**Mycolicibacterium smegmatis MSMEG_5568 Clavaldehyde dehydrogenase**

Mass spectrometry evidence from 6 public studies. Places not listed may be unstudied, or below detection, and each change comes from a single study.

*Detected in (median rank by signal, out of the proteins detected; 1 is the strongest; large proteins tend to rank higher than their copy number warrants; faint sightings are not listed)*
cultured cells | #1600 of 3200 (6 studies, 150 to 2000)

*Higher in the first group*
Mycolicibacterium smegmatis MC2 155 cultures grown in 7H9 medium | heat shock 45 °C for 3 h vs 37 °C, wild type | 2.3x (n=3)

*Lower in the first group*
Mycolicibacterium smegmatis mc2155 altRP deletion mutant complemented with altRP in trans cultures vs Mycolicibacterium smegmatis mc2155 altRP operon deletion mutant cultures | altRP complement vs ΔaltRP mutant, both zinc-limited | 3.8x (n=3)